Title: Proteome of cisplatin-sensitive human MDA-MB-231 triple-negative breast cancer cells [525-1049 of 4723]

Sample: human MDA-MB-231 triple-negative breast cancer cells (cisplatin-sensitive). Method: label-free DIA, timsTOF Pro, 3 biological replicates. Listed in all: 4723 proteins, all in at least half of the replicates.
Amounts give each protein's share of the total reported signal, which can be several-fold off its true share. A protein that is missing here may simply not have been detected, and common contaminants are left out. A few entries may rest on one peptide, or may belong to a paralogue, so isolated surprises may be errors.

rank,gene,protein_name,share (ppm)
525,MCM2,DNA replication licensing factor MCM2,360
526,FN1,Fibronectin,360
527,TXNL1,Thioredoxin-like protein 1,360
528,PDHB,"Pyruvate dehydrogenase E1 component subunit beta, mitochondrial",360
529,VPS26A,Vacuolar protein sorting-associated protein 26A,350
530,DSTN,Destrin,350
531,YWHAB,14-3-3 protein beta/alpha,350
532,SEC31A,Protein transport protein Sec31A,350
533,SNRPGP15/SNRPG,Putative small nuclear ribonucleoprotein G-like protein 15,350
534,STEAP3,Metalloreductase STEAP3,350
535,NEDD4L,E3 ubiquitin-protein ligase NEDD4-like,350
536,GLUD1,"Glutamate dehydrogenase 1, mitochondrial",350
537,DHX15,ATP-dependent RNA helicase DHX15,350
538,VPS29,Vacuolar protein sorting-associated protein 29,350
539,ATP6V1G1,V-type proton ATPase subunit G 1,350
540,PRKCSH,Glucosidase 2 subunit beta,340
541,RCC2,Protein RCC2,340
542,SEPTIN11,Septin-11,340
543,ADSS2,Adenylosuccinate synthetase isozyme 2,340
544,CAPRIN1,Caprin-1,340
545,ZNF207,BUB3-interacting and GLEBS motif-containing protein ZNF207,340
546,PDCD6IP,Programmed cell death 6-interacting protein,340
547,MT1F,Metallothionein-1F,340
548,DDX1,ATP-dependent RNA helicase DDX1,340
549,DNAJC8,DnaJ homolog subfamily C member 8,340
550,RAB2A,Ras-related protein Rab-2A,340
551,CTBP2,C-terminal-binding protein 2,340
552,PRPS1,Ribose-phosphate pyrophosphokinase 1,340
553,AK1,Adenylate kinase isoenzyme 1,340
554,INPPL1,"Phosphatidylinositol 3,4,5-trisphosphate 5-phosphatase 2",340
555,POR,NADPH--cytochrome P450 reductase,340
556,PSMC5,26S proteasome regulatory subunit 8,330
557,ABCF2,ATP-binding cassette sub-family F member 2,330
558,YARS1,"Tyrosine--tRNA ligase, cytoplasmic",330
559,CMPK1,UMP-CMP kinase,330
560,ACP1,Low molecular weight phosphotyrosine protein phosphatase,330
561,ERH,Enhancer of rudimentary homolog,330
562,DEK,Protein DEK,330
563,PITPNA,Phosphatidylinositol transfer protein alpha isoform,330
564,NSFL1C,NSFL1 cofactor p47,330
565,EIF3I,Eukaryotic translation initiation factor 3 subunit I,330
566,PSMB2,Proteasome subunit beta type-2,330
567,CSE1L,Exportin-2,330
568,PSMD3,26S proteasome non-ATPase regulatory subunit 3,330
569,ETF1,Eukaryotic peptide chain release factor subunit 1,330
570,RTN4,Reticulon-4,330
571,SH3BGRL3,SH3 domain-binding glutamic acid-rich-like protein 3,330
572,ANXA6,Annexin A6,330
573,ABCE1,ATP-binding cassette sub-family E member 1,330
574,SEC61A1,Protein transport protein Sec61 subunit alpha isoform 1,320
575,MCM6,DNA replication licensing factor MCM6,320
576,SNX2,Sorting nexin-2,320
577,SNX9,Sorting nexin-9,320
578,PAFAH1B1,Platelet-activating factor acetylhydrolase IB subunit beta,320
579,SF3B1,Splicing factor 3B subunit 1,320
580,ERP44,Endoplasmic reticulum resident protein 44,320
581,PSMA3,Proteasome subunit alpha type-3,320
582,ATP5MK,"ATP synthase F(0) complex subunit k, mitochondrial",320
583,CTTN,Src substrate cortactin,320
584,SNX3,Sorting nexin-3,320
585,ATP5F1E/ATP5F1EP2,"ATP synthase F(1) complex subunit epsilon, mitochondrial",320
586,SEC11A,Signal peptidase complex catalytic subunit SEC11A,320
587,COPG1,Coatomer subunit gamma-1,320
588,IDE,Insulin-degrading enzyme,320
589,PLOD3,Multifunctional procollagen lysine hydroxylase and glycosyltransferase LH3,320
590,COPB1,Coatomer subunit beta,310
591,CTSZ,Cathepsin Z,310
592,MCM4,DNA replication licensing factor MCM4,310
593,PSMC6,26S proteasome regulatory subunit 10B,310
594,ATXN2L,Ataxin-2-like protein,310
595,GPD1L,Glycerol-3-phosphate dehydrogenase 1-like protein,310
596,TRIM28,Transcription intermediary factor 1-beta,310
597,CLTB,Clathrin light chain B,310
598,TBCA,Tubulin-specific chaperone A,310
599,CORO1B,Coronin-1B,310
600,MYL1,"Myosin light chain 1/3, skeletal muscle isoform",310
601,PGP,Glycerol-3-phosphate phosphatase,310
602,HNRNPUL2,Heterogeneous nuclear ribonucleoprotein U-like protein 2,310
603,PPA2,"Inorganic pyrophosphatase 2, mitochondrial",310
604,MCM7,DNA replication licensing factor MCM7,310
605,MAP2K1,Dual specificity mitogen-activated protein kinase kinase 1,300
606,RPS29,Small ribosomal subunit protein uS14,300
607,PSMA2,Proteasome subunit alpha type-2,300
608,PDAP1,28 kDa heat- and acid-stable phosphoprotein,300
609,MCM5,DNA replication licensing factor MCM5,300
610,HADH,"Hydroxyacyl-coenzyme A dehydrogenase, mitochondrial",300
611,TOP2A,DNA topoisomerase 2-alpha,300
612,UFM1,Ubiquitin-fold modifier 1,300
613,HSPB8,Heat shock protein beta-8,300
614,LONP1,"Lon protease homolog, mitochondrial",300
615,SAFB,Scaffold attachment factor B1,300
616,RPL38,Large ribosomal subunit protein eL38,300
617,RALY,RNA-binding protein Raly,300
618,MARS1,"Methionine--tRNA ligase, cytoplasmic",300
619,IPO4,Importin-4,300
620,NOP58,Nucleolar protein 58,300
621,COL1A1,Collagen alpha-1(I) chain,300
622,SSRP1,FACT complex subunit SSRP1,300
623,RBM8A,RNA-binding protein 8A,300
624,U2AF2,Splicing factor U2AF 65 kDa subunit,300
625,CTPS1,CTP synthase 1,300
626,SLC25A24,Mitochondrial adenyl nucleotide antiporter SLC25A24,300
627,NMT1,Glycylpeptide N-tetradecanoyltransferase 1,300
628,AKR1B10,Aldo-keto reductase family 1 member B10,300
629,FKBP5,Peptidyl-prolyl cis-trans isomerase FKBP5,290
630,DAZAP1,DAZ-associated protein 1,290
631,PBDC1,Protein PBDC1,290
632,CASP3,Caspase-3,290
633,HK1,Hexokinase-1,290
634,GRPEL1,"GrpE protein homolog 1, mitochondrial",290
635,PRPF19,Pre-mRNA-processing factor 19,290
636,GSTA4,Glutathione S-transferase A4,290
637,TPT1,Translationally-controlled tumor protein,290
638,TOP1,DNA topoisomerase 1,290
639,NUCB1,Nucleobindin-1,290
640,PSMB3,Proteasome subunit beta type-3,290
641,CAD,Multifunctional protein CAD,290
642,KARS1,Lysine--tRNA ligase,290
643,CNN2,Calponin-2,290
644,LSM3,U6 snRNA-associated Sm-like protein LSm3,290
645,STRAP,Serine-threonine kinase receptor-associated protein,290
646,UBE2M,NEDD8-conjugating enzyme Ubc12,290
647,RBM14,RNA-binding protein 14,290
648,PSME1,Proteasome activator complex subunit 1,290
649,FXR2,RNA-binding protein FXR2,290
650,DDB1,DNA damage-binding protein 1,290
651,SEC13,Protein SEC13 homolog,290
652,EIF3F,Eukaryotic translation initiation factor 3 subunit F,280
653,HMGA2,High mobility group protein HMGI-C,280
654,EIF4A3,Eukaryotic initiation factor 4A-III,280
655,RAB6A,Ras-related protein Rab-6A,280
656,SEPTIN2,Septin-2,280
657,BLMH,Bleomycin hydrolase,280
658,CROCC,Rootletin,280
659,PABPC4,Polyadenylate-binding protein 4,280
660,UQCRC2,"Cytochrome b-c1 complex subunit 2, mitochondrial",280
661,SUPT16H,FACT complex subunit SPT16,280
662,SH3BGRL,Adapter SH3BGRL,280
663,GET3,ATPase GET3,280
664,THRAP3,Thyroid hormone receptor-associated protein 3,280
665,TM9SF3,Transmembrane 9 superfamily member 3,280
666,GSR,"Glutathione reductase, mitochondrial",280
667,SRPRB,Signal recognition particle receptor subunit beta,280
668,STOM,Stomatin,280
669,LTA4H,Leukotriene A-4 hydrolase,280
670,GNB1,Guanine nucleotide-binding protein G(I)/G(S)/G(T) subunit beta-1,280
671,NUDCD2,NudC domain-containing protein 2,280
672,ETFB,Electron transfer flavoprotein subunit beta,280
673,UGDH,UDP-glucose 6-dehydrogenase,270
674,DCTN2,Dynactin subunit 2,270
675,MESD,LRP chaperone MESD,270
676,MTCH2,Mitochondrial carrier homolog 2,270
677,LARP1,La-related protein 1,270
678,ADSL,Adenylosuccinate lyase,270
679,HMGA1,High mobility group protein HMG-I/HMG-Y,270
680,MAP1LC3B2/MAP1LC3B,Microtubule-associated protein 1 light chain 3 beta 2,270
681,SAP18,Histone deacetylase complex subunit SAP18,270
682,SNRPF,Small nuclear ribonucleoprotein F,270
683,DDX46,Probable ATP-dependent RNA helicase DDX46,270
684,ATP5PB,"ATP synthase peripheral stalk subunit b, mitochondrial",270
685,PFKP,"ATP-dependent 6-phosphofructokinase, platelet type",270
686,MAD2L1,Mitotic spindle assembly checkpoint protein MAD2A,270
687,IGF2BP2,Insulin-like growth factor 2 mRNA-binding protein 2,270
688,ATP6V1B2,"V-type proton ATPase subunit B, brain isoform",270
689,UQCRB,Cytochrome b-c1 complex subunit 7,270
690,COPB2,Coatomer subunit beta',270
691,EIF4E,Eukaryotic translation initiation factor 4E,270
692,HDLBP,Vigilin,270
693,PNP,Purine nucleoside phosphorylase,270
694,EIF4G2,Eukaryotic translation initiation factor 4 gamma 2,270
695,PALLD,Palladin,270
696,TUBA4B,Tubulin-like protein alpha-4B,270
697,ARL8B,ADP-ribosylation factor-like protein 8B,270
698,DNM2,Dynamin-2,260
699,PDHA1,"Pyruvate dehydrogenase E1 component subunit alpha, somatic form, mitochondrial",260
700,PSMD13,26S proteasome non-ATPase regulatory subunit 13,260
701,ENO2,Gamma-enolase,260
702,GPX4,Phospholipid hydroperoxide glutathione peroxidase GPX4,260
703,DLD,"Dihydrolipoyl dehydrogenase, mitochondrial",260
704,SNRPA1,U2 small nuclear ribonucleoprotein A',260
705,RCC1,Regulator of chromosome condensation,260
706,EIF5B,Eukaryotic translation initiation factor 5B,260
707,SF3B2,Splicing factor 3B subunit 2,260
708,PARP1,Poly [ADP-ribose] polymerase 1,260
709,PRPF38B,Pre-mRNA-splicing factor 38B,260
710,GAR1,H/ACA ribonucleoprotein complex subunit 1,260
711,NDUFS1,"NADH-ubiquinone oxidoreductase 75 kDa subunit, mitochondrial",260
712,OAT,"Ornithine aminotransferase, mitochondrial",260
713,FEN1,Flap endonuclease 1,260
714,VPS4B,Vacuolar protein sorting-associated protein 4B,260
715,PAK1,Serine/threonine-protein kinase PAK 1,260
716,PSMC4,26S proteasome regulatory subunit 6B,260
717,UBQLN1,Ubiquilin-1,260
718,APEX1,DNA repair nuclease/redox regulator APEX1,250
719,TMED7,Transmembrane emp24 domain-containing protein 7,250
720,PCK2,"Phosphoenolpyruvate carboxykinase [GTP], mitochondrial",250
721,OTUB1,Ubiquitin thioesterase OTUB1,250
722,CDC37,Hsp90 co-chaperone Cdc37,250
723,FABP5,Fatty acid-binding protein 5,250
724,PLOD1,"Procollagen-lysine,2-oxoglutarate 5-dioxygenase 1",250
725,LSM6,U6 snRNA-associated Sm-like protein LSm6,250
726,PSMD7,26S proteasome non-ATPase regulatory subunit 7,250
727,RANGAP1,Ran GTPase-activating protein 1,250
728,NAPA,Alpha-soluble NSF attachment protein,250
729,DNAJA1,DnaJ homolog subfamily A member 1,250
730,SF3B3,Splicing factor 3B subunit 3,250
731,TNPO1,Transportin-1,250
732,SEC61B,Protein transport protein Sec61 subunit beta,250
733,TIAL1,Nucleolysin TIAR,250
734,RTRAF,"RNA transcription, translation and transport factor protein",250
735,LSM8,U6 snRNA-associated Sm-like protein LSm8,250
736,CACYBP,Calcyclin-binding protein,250
737,EFTUD2,116 kDa U5 small nuclear ribonucleoprotein component,250
738,EIF3D,Eukaryotic translation initiation factor 3 subunit D,250
739,NOP14,Nucleolar protein 14,240
740,ETHE1,"Persulfide dioxygenase ETHE1, mitochondrial",240
741,LUC7L2,Putative RNA-binding protein Luc7-like 2,240
742,CAPG,Macrophage-capping protein,240
743,HMGB3,High mobility group protein B3,240
744,BAG3,BAG family molecular chaperone regulator 3,240
745,LSM7,U6 snRNA-associated Sm-like protein LSm7,240
746,BOLA2,BolA-like protein 2,240
747,COX6B1,Cytochrome c oxidase subunit 6B1,240
748,IMPA1,Inositol monophosphatase 1,240
749,NRAS,GTPase NRas,240
750,PSMD14,26S proteasome non-ATPase regulatory subunit 14,240
751,MTHFD1L,"Monofunctional C1-tetrahydrofolate synthase, mitochondrial",240
752,CAPNS1,Calpain small subunit 1,240
753,RDX,Radixin,240
754,PPM1G,Protein phosphatase 1G,240
755,MYOF,Myoferlin,240
756,CAPN2,Calpain-2 catalytic subunit,240
757,VAPA,Vesicle-associated membrane protein-associated protein A,240
758,API5,Apoptosis inhibitor 5,240
759,ATAD1,Outer mitochondrial transmembrane helix translocase,240
760,SGPL1,Sphingosine-1-phosphate lyase 1,240
761,TCEA1,Transcription elongation factor A protein 1,240
762,SUCLG1,"Succinate--CoA ligase [ADP/GDP-forming] subunit alpha, mitochondrial",230
763,RAB18,Ras-related protein Rab-18,230
764,SEC62,Translocation protein SEC62,230
765,UGP2,UTP--glucose-1-phosphate uridylyltransferase,230
766,MTA2,Metastasis-associated protein MTA2,230
767,AP2A2,AP-2 complex subunit alpha-2,230
768,UMPS,Uridine 5'-monophosphate synthase,230
769,CNDP2,Cytosolic non-specific dipeptidase,230
770,TPD52L2,Tumor protein D54,230
771,DHFR,Dihydrofolate reductase,230
772,IDH3G,"Isocitrate dehydrogenase [NAD] subunit gamma, mitochondrial",230
773,GSTP1,Glutathione S-transferase P,230
774,FUBP1,Far upstream element-binding protein 1,230
775,RAB31,Ras-related protein Rab-31,230
776,RPL14,Large ribosomal subunit protein eL14,230
777,ILF3,Interleukin enhancer-binding factor 3,230
778,ACTR2,Actin-related protein 2,230
779,ADH7,All-trans-retinol dehydrogenase [NAD(+)] ADH7,230
780,TFRC,Transferrin receptor protein 1,230
781,SLK,STE20-like serine/threonine-protein kinase,230
782,NANS,N-acetylneuraminate-9-phosphate synthase,230
783,UPF1,Regulator of nonsense transcripts 1,230
784,CDC5L,Cell division cycle 5-like protein,230
785,AMPD2,AMP deaminase 2,230
786,BZW1,eIF5-mimic protein 2,220
787,NDUFAB1,"Acyl carrier protein, mitochondrial",220
788,ARL3,ADP-ribosylation factor-like protein 3,220
789,DNMT1,DNA (cytosine-5)-methyltransferase 1,220
790,BZW2,eIF5-mimic protein 1,220
791,SACM1L,Phosphatidylinositol-3-phosphatase SAC1,220
792,SPCS3,Signal peptidase complex subunit 3,220
793,ERO1A,ERO1-like protein alpha,220
794,HARS1,"Histidine--tRNA ligase, cytoplasmic",220
795,OSTC,Oligosaccharyltransferase complex subunit OSTC,220
796,SQSTM1,Sequestosome-1,220
797,ARPC5,Actin-related protein 2/3 complex subunit 5,220
798,PSMB5,Proteasome subunit beta type-5,220
799,RAB21,Ras-related protein Rab-21,220
800,PFKM,"ATP-dependent 6-phosphofructokinase, muscle type",220
801,IDH1,Isocitrate dehydrogenase [NADP] cytoplasmic,220
802,PRMT1,Protein arginine N-methyltransferase 1,220
803,UBR4,E3 ubiquitin-protein ligase UBR4,220
804,FTH1,Ferritin heavy chain,220
805,COLGALT1,Procollagen galactosyltransferase 1,220
806,PRKACA,cAMP-dependent protein kinase catalytic subunit alpha,220
807,UBE2Q1,Ubiquitin-conjugating enzyme E2 Q1,220
808,COPS2,COP9 signalosome complex subunit 2,220
809,PFDN2,Prefoldin subunit 2,220
810,CNN3,Calponin-3,220
811,ARPC3,Actin-related protein 2/3 complex subunit 3,220
812,RTCB,RNA-splicing ligase RtcB homolog,220
813,AP2A1,AP-2 complex subunit alpha-1,220
814,SLC6A11,Sodium- and chloride-dependent GABA transporter 3,210
815,ARF6,ADP-ribosylation factor 6,210
816,SF1,Splicing factor 1,210
817,MAGT1,Dolichyl-diphosphooligosaccharide--protein glycosyltransferase subunit MAGT1,210
818,DNAJB1,DnaJ homolog subfamily B member 1,210
819,FBLN2,Fibulin-2,210
820,CSRP1,Cysteine and glycine-rich protein 1,210
821,AIMP1,Aminoacyl tRNA synthase complex-interacting multifunctional protein 1,210
822,TTLL12,Tubulin--tyrosine ligase-like protein 12,210
823,UBE2E3,Ubiquitin-conjugating enzyme E2 E3,210
824,SRSF10,Serine/arginine-rich splicing factor 10,210
825,MAGOH/MAGOHB,Protein mago nashi homolog,210
826,GNAI3,Guanine nucleotide-binding protein G(i) subunit alpha-3,210
827,REXO2,"Oligoribonuclease, mitochondrial",210
828,SSR4,Translocon-associated protein subunit delta,210
829,APRT,Adenine phosphoribosyltransferase,210
830,RER1,Protein RER1,210
831,GSPT1,Eukaryotic peptide chain release factor GTP-binding subunit ERF3A,210
832,PGRMC2,Membrane-associated progesterone receptor component 2,210
833,LAMTOR1,Ragulator complex protein LAMTOR1,210
834,PURB,Transcriptional regulator protein Pur-beta,210
835,DRG2,Developmentally-regulated GTP-binding protein 2,210
836,TMEM33,Transmembrane protein 33,210
837,CDV3,Protein CDV3 homolog,210
838,PRPF8,Pre-mRNA-processing-splicing factor 8,210
839,PCNP,PEST proteolytic signal-containing nuclear protein,210
840,SRRT,Serrate RNA effector molecule homolog,210
841,AVIL,Advillin,210
842,COPZ1,Coatomer subunit zeta-1,210
843,MAPRE1,Microtubule-associated protein RP/EB family member 1,210
844,PAFAH1B3,Platelet-activating factor acetylhydrolase IB subunit alpha1,210
845,HPRT1,Hypoxanthine-guanine phosphoribosyltransferase,210
846,ABCF1,ATP-binding cassette sub-family F member 1,210
847,EWSR1,RNA-binding protein EWS,200
848,IDH3B,"Isocitrate dehydrogenase [NAD] subunit beta, mitochondrial",200
849,CLUH,Clustered mitochondria protein homolog,200
850,DAO,D-amino-acid oxidase,200
851,PPP2R2A,Serine/threonine-protein phosphatase 2A 55 kDa regulatory subunit B alpha isoform,200
852,ESYT1,Extended synaptotagmin-1,200
853,PDCD5,Programmed cell death protein 5,200
854,ANXA7,Annexin A7,200
855,GTPBP4,GTP-binding protein 4,200
856,TIMM13,Mitochondrial import inner membrane translocase subunit Tim13,200
857,TFG,Protein TFG,200
858,PSME3,Proteasome activator complex subunit 3,200
859,RPS15,Small ribosomal subunit protein uS19,200
860,TIMM10,Mitochondrial import inner membrane translocase subunit Tim10,200
861,ITGB1,Integrin beta-1,200
862,SH3GL1,Endophilin-A2,200
863,ARPC5L,Actin-related protein 2/3 complex subunit 5-like protein,200
864,TPM1,Tropomyosin alpha-1 chain,200
865,SSR3,Translocon-associated protein subunit gamma,200
866,USO1,General vesicular transport factor p115,200
867,KPNA3,Importin subunit alpha-4,200
868,PSMD4,26S proteasome non-ATPase regulatory subunit 4,200
869,GPS1,COP9 signalosome complex subunit 1,200
870,MAT2B,Methionine adenosyltransferase 2 subunit beta,200
871,RAB33B,Ras-related protein Rab-33B,200
872,PHF5A,PHD finger-like domain-containing protein 5A,200
873,HTT,Huntingtin,200
874,MAT2A,S-adenosylmethionine synthase isoform type-2,200
875,EIF3M,Eukaryotic translation initiation factor 3 subunit M,200
876,EFHD2,EF-hand domain-containing protein D2,200
877,ARPIN,Arpin,200
878,DBNL,Drebrin-like protein,190
879,SMARCA5,SWI/SNF-related matrix-associated actin-dependent regulator of chromatin subfamily A member 5,190
880,WARS1,"Tryptophan--tRNA ligase, cytoplasmic",190
881,SNRPB2,U2 small nuclear ribonucleoprotein B'',190
882,EPB41L2,Band 4.1-like protein 2,190
883,EMD,Emerin,190
884,SEPTIN9,Septin-9,190
885,ERGIC1,Endoplasmic reticulum-Golgi intermediate compartment protein 1,190
886,GMPS,GMP synthase [glutamine-hydrolyzing],190
887,TSN,Translin,190
888,TXNDC5,Thioredoxin domain-containing protein 5,190
889,PTGFRN,Prostaglandin F2 receptor negative regulator,190
890,ZNF706,Zinc finger protein 706,190
891,POLR2B,DNA-directed RNA polymerase II subunit RPB2,190
892,LRP1,Prolow-density lipoprotein receptor-related protein 1,190
893,PRMT5,Protein arginine N-methyltransferase 5,190
894,TOMM70,Mitochondrial import receptor subunit TOM70,190
895,NPC2,NPC intracellular cholesterol transporter 2,190
896,KIF5B,Kinesin-1 heavy chain,190
897,SPTAN1,"Spectrin alpha chain, non-erythrocytic 1",190
898,RTN3,Reticulon-3,190
899,HTRA2,"Serine protease HTRA2, mitochondrial",190
900,MOGS,Mannosyl-oligosaccharide glucosidase,190
901,RPA1,Replication protein A 70 kDa DNA-binding subunit,190
902,RRBP1,Ribosome-binding protein 1,190
903,SNRNP200,U5 small nuclear ribonucleoprotein 200 kDa helicase,190
904,CYP51A1,Lanosterol 14-alpha demethylase,190
905,NAA50,N-alpha-acetyltransferase 50,190
906,NASP,Nuclear autoantigenic sperm protein,190
907,NDUFB7,NADH dehydrogenase [ubiquinone] 1 beta subcomplex subunit 7,190
908,VBP1,Prefoldin subunit 3,190
909,JPT2,Jupiter microtubule associated homolog 2,190
910,EIF4B,Eukaryotic translation initiation factor 4B,190
911,MATR3,Matrin-3,190
912,PRPF6,Pre-mRNA-processing factor 6,190
913,DNAJC2,DnaJ homolog subfamily C member 2,190
914,HMGB2,High mobility group protein B2,190
915,PRPSAP1,Phosphoribosyl pyrophosphate synthase-associated protein 1,190
916,COPS4,COP9 signalosome complex subunit 4,190
917,MTHFD2,"Bifunctional methylenetetrahydrofolate dehydrogenase/cyclohydrolase, mitochondrial",190
918,QKI,KH domain-containing RNA-binding protein QKI,190
919,PTPN23,Tyrosine-protein phosphatase non-receptor type 23,190
920,DPP3,Dipeptidyl peptidase 3,190
921,DYNC1I2,Cytoplasmic dynein 1 intermediate chain 2,180
922,CBX1,Chromobox protein homolog 1,180
923,TMA7B/TMA7,Translation machinery-associated protein 7B,180
924,UBAP2L,Ubiquitin-associated protein 2-like,180
925,SF3A1,Splicing factor 3A subunit 1,180
926,EBNA1BP2,Probable rRNA-processing protein EBP2,180
927,EIF5,Eukaryotic translation initiation factor 5,180
928,NFIX,Nuclear factor 1 X-type,180
929,PFAS,Phosphoribosylformylglycinamidine synthase,180
930,PRDX2,Peroxiredoxin-2,180
931,RAB6D/RAB6C,Ras-related protein Rab-6D,180
932,SAMM50,Sorting and assembly machinery component 50 homolog,180
933,MPC2,Mitochondrial pyruvate carrier 2,180
934,LBR,Delta(14)-sterol reductase LBR,180
935,TIMM8B,Mitochondrial import inner membrane translocase subunit Tim8 B,180
936,AHCYL1,S-adenosylhomocysteine hydrolase-like protein 1,180
937,ANP32E,Acidic leucine-rich nuclear phosphoprotein 32 family member E,180
938,ILF2,Interleukin enhancer-binding factor 2,180
939,OGA,Protein O-GlcNAcase,180
940,ACACA,Acetyl-CoA carboxylase 1,180
941,RRAGA,Ras-related GTP-binding protein A,180
942,UBE2Z,Ubiquitin-conjugating enzyme E2 Z,180
943,NAA15,"N-alpha-acetyltransferase 15, NatA auxiliary subunit",180
944,PLPBP,Pyridoxal phosphate homeostasis protein,180
945,CHCHD3,MICOS complex subunit MIC19,180
946,QDPR,Dihydropteridine reductase,180
947,IRF2BPL,Probable E3 ubiquitin-protein ligase IRF2BPL,180
948,MRPL12,Large ribosomal subunit protein bL12m,180
949,UQCR10,Cytochrome b-c1 complex subunit 9,180
950,CPNE3,Copine-3,180
951,MYH11,Myosin-11,180
952,GNG5,Guanine nucleotide-binding protein G(I)/G(S)/G(O) subunit gamma-5,180
953,TMOD3,Tropomodulin-3,180
954,GNPDA1,Glucosamine-6-phosphate deaminase 1,180
955,TMED4,Transmembrane emp24 domain-containing protein 4,180
956,PSMD8,26S proteasome non-ATPase regulatory subunit 8,180
957,SLC38A10,Solute carrier family 38 member 10,180
958,UGGT1,UDP-glucose:glycoprotein glucosyltransferase 1,180
959,RBX1,E3 ubiquitin-protein ligase RBX1,180
960,PTMS,Parathymosin,170
961,FUBP3,Far upstream element-binding protein 3,170
962,TCERG1,Transcription elongation regulator 1,170
963,RFC4,Replication factor C subunit 4,170
964,CORO1C,Coronin-1C,170
965,COL4A1,Collagen alpha-1(IV) chain,170
966,ATXN10,Ataxin-10,170
967,LAP3,Cytosol aminopeptidase,170
968,SMC4,Structural maintenance of chromosomes protein 4,170
969,SMARCC2,SWI/SNF complex subunit SMARCC2,170
970,FKBP11,Peptidyl-prolyl cis-trans isomerase FKBP11,170
971,PPIH,Peptidyl-prolyl cis-trans isomerase H,170
972,SPTBN1,"Spectrin beta chain, non-erythrocytic 1",170
973,EIF2B3,Translation initiation factor eIF2B subunit gamma,170
974,NDUFV1,"NADH dehydrogenase [ubiquinone] flavoprotein 1, mitochondrial",170
975,CNOT1,CCR4-NOT transcription complex subunit 1,170
976,PUF60,Poly(U)-binding-splicing factor PUF60,170
977,ALAD,Delta-aminolevulinic acid dehydratase,170
978,NSUN2,RNA cytosine C(5)-methyltransferase NSUN2,170
979,SMS,Spermine synthase,170
980,DR1,Protein Dr1,170
981,CPNE1,Copine-1,170
982,CPSF7,Cleavage and polyadenylation specificity factor subunit 7,170
983,UQCRC1,"Cytochrome b-c1 complex subunit 1, mitochondrial",170
984,CALD1,Caldesmon,170
985,HSPBP1,Hsp70-binding protein 1,170
986,DYNC1LI1,Cytoplasmic dynein 1 light intermediate chain 1,170
987,SPCS2,Signal peptidase complex subunit 2,170
988,SEC23IP,SEC23-interacting protein,170
989,DKC1,H/ACA ribonucleoprotein complex subunit DKC1,170
990,CSNK2B,Casein kinase II subunit beta,170
991,VRK1,Serine/threonine-protein kinase VRK1,170
992,GDE1,Glycerophosphodiester phosphodiesterase 1,170
993,MYG1,MYG1 exonuclease,170
994,MYO1C,Unconventional myosin-Ic,170
995,ATP6V1A,V-type proton ATPase catalytic subunit A,170
996,GLOD4,Glyoxalase domain-containing protein 4,170
997,CPT1A,"Carnitine O-palmitoyltransferase 1, liver isoform",170
998,HNRNPDL,Heterogeneous nuclear ribonucleoprotein D-like,170
999,PFDN5,Prefoldin subunit 5,170
1000,SNX12,Sorting nexin-12,170
1001,CPOX,"Oxygen-dependent coproporphyrinogen-III oxidase, mitochondrial",170
1002,PSMD1,26S proteasome non-ATPase regulatory subunit 1,170
1003,RAB5C,Ras-related protein Rab-5C,170
1004,PLAA,Phospholipase A-2-activating protein,170
1005,DRAP1,Dr1-associated corepressor,170
1006,PCOLCE,Procollagen C-endopeptidase enhancer 1,170
1007,PNRC1,Proline-rich nuclear receptor coactivator 1,160
1008,DDX27,Probable ATP-dependent RNA helicase DDX27,160
1009,NXN,Nucleoredoxin,160
1010,ATXN7L3B,Ataxin-7-like protein 3B,160
1011,SHMT1,"Serine hydroxymethyltransferase, cytosolic",160
1012,BAG6,Large proline-rich protein BAG6,160
1013,DPY30,Protein dpy-30 homolog,160
1014,ALDH9A1,4-trimethylaminobutyraldehyde dehydrogenase,160
1015,CYC1,"Cytochrome c1, heme protein, mitochondrial",160
1016,P4HA1,Prolyl 4-hydroxylase subunit alpha-1,160
1017,DDX39A,ATP-dependent RNA helicase DDX39A,160
1018,ACADVL,"Very long-chain specific acyl-CoA dehydrogenase, mitochondrial",160
1019,SUCLA2,"Succinate--CoA ligase [ADP-forming] subunit beta, mitochondrial",160
1020,PPP3CA,Protein phosphatase 3 catalytic subunit alpha,160
1021,PITPNB,Phosphatidylinositol transfer protein beta isoform,160
1022,FARSB,Phenylalanine--tRNA ligase beta subunit,160
1023,ATP6V1E1,V-type proton ATPase subunit E 1,160
1024,SEC23A,Protein transport protein Sec23A,160
1025,PUS7,Pseudouridylate synthase 7 homolog,160
1026,EDF1,Endothelial differentiation-related factor 1,160
1027,PGM2,Phosphopentomutase,160
1028,PRPF3,U4/U6 small nuclear ribonucleoprotein Prp3,160
1029,NAMPT,Nicotinamide phosphoribosyltransferase,160
1030,CNPY2,Protein canopy homolog 2,160
1031,TPD52,Tumor protein D52,160
1032,UBE2K,Ubiquitin-conjugating enzyme E2 K,160
1033,HSD17B13,17-beta-hydroxysteroid dehydrogenase 13,160
1034,COPS3,COP9 signalosome complex subunit 3,160
1035,HNRNPR,Heterogeneous nuclear ribonucleoprotein R,160
1036,HNRNPLL,Heterogeneous nuclear ribonucleoprotein L-like,160
1037,SCAMP3,Secretory carrier-associated membrane protein 3,160
1038,IPO9,Importin-9,160
1039,METAP2,Methionine aminopeptidase 2,160
1040,FAF1,FAS-associated factor 1,160
1041,SFXN1,Sideroflexin-1,160
1042,GALK1,Galactokinase,160
1043,GCSH,"Glycine cleavage system H protein, mitochondrial",160
1044,ACAT1,"Acetyl-CoA acetyltransferase, mitochondrial",160
1045,ETFA,"Electron transfer flavoprotein subunit alpha, mitochondrial",160
1046,SNX5,Sorting nexin-5,150
1047,CRIP2,Cysteine-rich protein 2,150
1048,ISYNA1,Inositol-3-phosphate synthase 1,150
1049,NAP1L4,Nucleosome assembly protein 1-like 4,150